Title: Gossypium hirsutum LOC107957852 (Phosphoglycerate mutase-like protein 1)

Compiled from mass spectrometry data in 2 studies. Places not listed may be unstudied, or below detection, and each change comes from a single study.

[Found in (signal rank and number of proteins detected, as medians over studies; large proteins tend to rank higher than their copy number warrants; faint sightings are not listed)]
mature pollen  #910 of 4400 (1 study)
pollen  #470 of 810 (1 study)
pollen, binucleate microspore stage  #1500 of 4500 (1 study)
pollen, tetrad stage  #2000 of 4400 (1 study)
pollen, uninucleate microspore stage  #2300 of 4400 (1 study)